== flgI (Flagellar P-ring protein) in Zymomonas mobilis ==

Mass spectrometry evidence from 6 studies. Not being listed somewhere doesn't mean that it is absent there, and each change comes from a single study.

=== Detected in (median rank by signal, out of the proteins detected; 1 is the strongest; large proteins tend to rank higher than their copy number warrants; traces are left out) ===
cultured cells; #870 of 1600 (5 studies, 660 to 990)

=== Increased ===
cellobiose-adapted growth vs glucose growth [cell pellets of Zymomonas mobilis ZM4 expressing Caulobacter crescentus glycosyl hydrolase GH3]: 1.5x (n=3)
sucrose-adapted growth vs glucose growth [extracellular fraction (culture supernatant) of Zymomonas mobilis ZM4 expressing Caulobacter crescentus glycosyl hydrolase GH3]: 2x (n=3)
minimal vs rich medium, anaerobic, growth phase [Zymomonas mobilis ZM4 cells grown in minimal medium with glucose vs Zymomonas mobilis ZM4 cells grown in rich medium with glucose]: 1.7x (n=3)
minimal vs rich medium, anaerobic, stationary phase [Zymomonas mobilis ZM4 cells grown in minimal medium with glucose vs Zymomonas mobilis ZM4 cells grown in rich medium with glucose]: 1.9x (n=3)
25% hydrolysate vs minimal medium [Zymomonas mobilis ZM4 cultures grown anaerobically]: 1.5x (n=3)

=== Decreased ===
0.1 M isobutanol vs untreated minimal medium [Zymomonas mobilis ZM4 cultures grown anaerobically]: 1.5x (n=4)
0.15 M isobutanol vs untreated minimal medium [Zymomonas mobilis ZM4 cultures grown anaerobically]: 3.6x (n=4)